Serum metabolites in gnotobiotic mice colonized with Clostridium sporogenes fldC mutant versus wild type

Germ-free Swiss Webster mice were mono-colonized with wild-type Clostridium sporogenes or its fldC mutant, and serum was profiled by GC-TOF metabolomics after four weeks. The fldC gene encodes part of phenyllactate dehydratase, needed for the bacterium to reduce aromatic amino acids to arylpropionic acids such as indole-3-propionic acid. Once absorbed, phenylpropionic acid is oxidized by the host and conjugated with glycine to form hippuric acid.

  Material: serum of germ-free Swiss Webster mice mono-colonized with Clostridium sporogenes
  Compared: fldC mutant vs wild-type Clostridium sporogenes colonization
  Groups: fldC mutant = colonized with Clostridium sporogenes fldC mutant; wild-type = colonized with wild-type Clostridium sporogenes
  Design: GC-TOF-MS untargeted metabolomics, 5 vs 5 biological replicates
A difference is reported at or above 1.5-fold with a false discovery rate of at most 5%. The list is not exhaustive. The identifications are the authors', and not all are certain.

Of 219 compounds tested, 8 were higher and 7 lower in “fldC mutant” than in “wild-type”.

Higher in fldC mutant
name,fold_change,consistent_replicates
3-Phenyllactic acid,8.8x,5/5
Indole-3-lactic acid,3.2x,5/5
Tocopherol acetate,2.5x,5/5
Cholesterol,2.3x,5/5
alpha-Tocopherol,2x,5/5
beta-Sitosterol,1.9x,5/5
Dihydrocholesterol,1.8x,5/5
Glutamine,1.6x,5/5

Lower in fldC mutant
name,fold_change,consistent_replicates
Indole-3-propionic acid,360x,5/5
3-(4-Hydroxyphenyl)propionic acid,14x,5/5
Hippuric acid,4.5x,5/5
2-Aminoadipic acid,2.3x,5/5
Maltitol,1.9x,5/5
Sucrose,1.8x,5/5
myo-Inositol,1.7x,5/5

Indole-3-propionic acid falls by more than two orders of magnitude, and 3-(4-hydroxyphenyl)propionic acid and hippuric acid also decrease, tracing the gut pathway block into the circulation. The upstream intermediates 3-phenyllactic and indole-3-lactic acids rise. Smaller increases in cholesterol, other sterols and tocopherols have no obvious link to the pathway.